**Plasma triglyceride fatty acids in rats fed a high-fructose diet versus a normal diet**

Rats were fed either a high-fructose diet or a normal diet for three weeks, and plasma from cardiac puncture was analysed for the fatty acid makeup of its triglycerides. Fructose is taken up largely by the liver, where it feeds de novo fatty acid synthesis. There, palmitic acid made from scratch can be desaturated by stearoyl-CoA desaturase to palmitoleic acid and packaged into triglyceride-rich lipoproteins.

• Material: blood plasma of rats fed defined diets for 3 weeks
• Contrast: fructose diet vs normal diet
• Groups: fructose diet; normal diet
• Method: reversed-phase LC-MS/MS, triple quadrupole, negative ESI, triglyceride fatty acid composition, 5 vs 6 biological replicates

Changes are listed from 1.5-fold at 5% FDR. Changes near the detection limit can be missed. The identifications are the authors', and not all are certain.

Of 12 compounds tested, 1 was higher and none lower in “fructose diet” than in “normal diet”.

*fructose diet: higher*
name	factor	same_direction_in
Palmitoleic acid	2.4-fold	5/5

Palmitoleic acid (16:1n-7), a well-known marker of hepatic de novo lipogenesis and stearoyl-CoA desaturase activity, rises clearly. Because the values are percentages of total triglyceride fatty acids, not amounts, a rise in one acid must be balanced by falls in others. The fructose-fed animals appear to have been added to the study separately from the other diet groups.